## Valine--tRNA ligase (ValRS), Drosophila melanogaster

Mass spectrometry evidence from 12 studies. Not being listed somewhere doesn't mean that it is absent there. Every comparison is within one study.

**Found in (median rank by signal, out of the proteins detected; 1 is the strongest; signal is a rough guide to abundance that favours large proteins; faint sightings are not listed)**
larva	no. 760 of 5100 (2 studies, 500 to 1000)
S2 cells (Drosophila melanogaster with Cricket paralysis virus)	no. 390 of 1400 (1 study)
S2 cells	no. 400 of 1400 (1 study)
prepupa	no. 920 of 6900 (1 study)
testis	no. 930 of 5700 (1 study)
head	no. 1300 of 5100 (2 studies, 1000 to 1500)
flight muscle	no. 890 of 2200 (1 study)
midgut	no. 770 of 1400 (2 studies, 690 to 860)
whole body	no. 1400 of 4300 (2 studies, 1200 to 1600)

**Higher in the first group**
P. entomophila infection (16 h) vs uninfected, in dissected guts of adult female Drosophila melanogaster: 2.3x (n=5)

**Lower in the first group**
POLγ exonuclease-deficient mtDNA mutator vs tamas wild-type control, in fat body of third instar Drosophila melanogaster larvae: 1.5x (n=4)

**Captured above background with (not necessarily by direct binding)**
formaldehyde crosslinked vs non-crosslinked, in oligo-dT polyA+ RNA pull-downs from Drosophila S2 cells: 31x (n=3)